Lipids in skeletal muscle of untrained obese adults (Homo sapiens), negative-mode lipidomics

Skeletal muscle biopsies were collected from obese adults before they began a mild-intensity exercise training programme. Lipids were analysed by reversed-phase liquid chromatography–mass spectrometry in negative ion mode, which detects anionic phospholipids, cardiolipins and free fatty acids.

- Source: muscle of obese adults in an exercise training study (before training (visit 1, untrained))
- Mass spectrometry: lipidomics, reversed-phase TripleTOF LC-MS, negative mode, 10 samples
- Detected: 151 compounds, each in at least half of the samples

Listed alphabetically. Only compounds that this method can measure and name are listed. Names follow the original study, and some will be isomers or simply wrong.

- Arachidonic acid
- CerP 34:1
- CerP 35:1
- CerP 42:1
- CerP 42:2
- CL 70:5
- CL 70:6
- CL 70:7
- CL 72:5
- CL 72:6
- CL 72:7
- CL 72:8
- CL 72:9
- CL 74:7
- CL 74:8
- CL 74:9
- CL 76:7
- CL 78:3
- CL 78:5
- FA 16:0
- FA 18:0
- FA 18:1
- FA 18:2
- FA 20:0
- FA 20:1
- FA 20:2
- FA 22:0
- FA 22:1
- FA 22:2
- FA 22:3
- FA 24:0
- FA 24:1
- FA 24:2
- FA 24:3
- LPE 18:1
- LPE 20:3
- LPE 22:5
- LPE 22:6
- PA 34:2
- PA 35:1
- PA 36:2
- PA 36:3
- PA 37:2
- PA 38:6
- PC 28:0
- PC 30:2
- PC 31:0
- PC 32:1
- PC 32:2
- PC 33:3
- PC 34:2
- PC 35:1
- PC 36:0
- PC 36:3
- PC 37:2
- PC 37:3
- PC 37:4
- PC 37:5
- PC 37:6
- PC 38:1
- PC 38:7
- PC 39:3
- PC 39:5
- PC 39:6
- PC 40:2
- PC 40:7
- PC 42:10
- PC 42:9
- PC 44:4
- PE 30:0
- PE 32:0
- PE 32:1
- PE 33:2
- PE 34:0
- PE 34:3
- PE 34:4
- PE 35:0
- PE 35:1
- PE 35:3
- PE 35:4
- PE 36:2
- PE 36:3
- PE 36:5
- PE 37:2
- PE 37:5
- PE 38:1
- PE 38:2
- PE 38:3
- PE 38:5
- PE 38:6
- PE 39:4
- PE 40:2
- PE 40:3
- PE 40:7
- PE 40:8
- PE 42:1
- PE 42:2
- PE 42:4
- PE 44:4
- PE P-28:0
- PE P-30:0
- PE P-32:0
- PE P-33:0
- PE P-34:0
- PE P-34:2
- PE P-34:3
- PE P-35:1
- PE P-36:0
- PE P-36:2
- PE P-36:3
- PE P-38:5
- PE P-38:6
- PE P-40:5
- PE P-40:6
- PE P-42:4
- PE P-42:5
- PE P-42:6
- PG 32:0
- PG 33:0
- PG 34:1
- PG 34:2
- PG 35:1
- PG 36:0
- PG 36:2
- PG 36:3
- PG 36:4
- PG 38:5
- PI 34:1
- PI 34:2
- PI 36:1
- PI 36:2
- PI 36:3
- PI 36:4
- PI 38:3
- PI 38:4
- PI 38:5
- PI 40:4
- PI 40:5
- PI 40:6
- PS 34:2
- PS 36:1
- PS 36:2
- PS 36:3
- PS 38:3
- PS 38:4
- PS 38:5
- PS 40:4
- PS 40:5
- PS 40:6
- PS 40:7
- PS 40:8

Many cardiolipin species are detected; cardiolipin is a lipid of the inner mitochondrial membrane and fits a mitochondria-rich tissue. Ethanolamine plasmalogens, phosphatidylinositols and phosphatidylserines are also well represented. Species are reported as summed chain compositions, so individual fatty acyl chains are not resolved.